PC 14:1_18:1

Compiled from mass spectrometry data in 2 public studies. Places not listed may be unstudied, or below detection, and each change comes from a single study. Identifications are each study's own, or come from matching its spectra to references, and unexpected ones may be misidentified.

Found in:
* MCF-7 cells (Homo sapiens): 1 study
* T-47D cells (Homo sapiens): 1 study
* A549 cells (Homo sapiens): 1 study

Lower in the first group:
* human A549 lung cancer cells with doxycycline-inducible NRF2 shRNA and rescue construct; full-length NRF2 vs luciferase construct, both with doxycycline: 1.6x (n=4)
* human MCF-7 breast cancer cells; giredestrant (1 nM, 7 days) vs DMSO: 2.2x (n=4)
* human MCF-7 breast cancer cells; giredestrant plus palbociclib (7 days) vs DMSO: 2.7x (n=4)
* human T-47D breast cancer cells; giredestrant plus palbociclib (7 days) vs DMSO: 2.1x (n=4)